Canis lupus SYNJ2BP Uncharacterized protein

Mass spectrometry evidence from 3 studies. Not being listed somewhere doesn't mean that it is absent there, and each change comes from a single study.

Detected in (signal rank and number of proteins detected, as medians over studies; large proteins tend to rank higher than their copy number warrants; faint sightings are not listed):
* mammary tumor  #1300 of 2000 (1 study)
* endothelial colony-forming cells  #3000 of 7200 (1 study)

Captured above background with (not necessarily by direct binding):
* anti-GFP pull-downs from MDCK-C7 cells expressing tagged human claudins or GFP | claudin 1 pull-down vs GFP alone | 4-fold (n=4)
* anti-GFP pull-downs from MDCK-C7 cells expressing tagged human claudins or GFP | claudin 12 pull-down vs GFP alone | 3-fold (n=4)
* anti-GFP pull-downs from MDCK-C7 cells expressing tagged human claudins or GFP | claudin 15 pull-down vs GFP alone | 2.4-fold (n=4)
* anti-GFP pull-downs from MDCK-C7 cells expressing tagged human claudins or GFP | claudin 18.1 pull-down vs GFP alone | quantified only in Claudin 18.1 (n=4)
* anti-GFP pull-downs from MDCK-C7 cells expressing tagged human claudins or GFP | claudin 18.2 pull-down vs GFP alone | quantified only in Claudin 18.2 (n=4)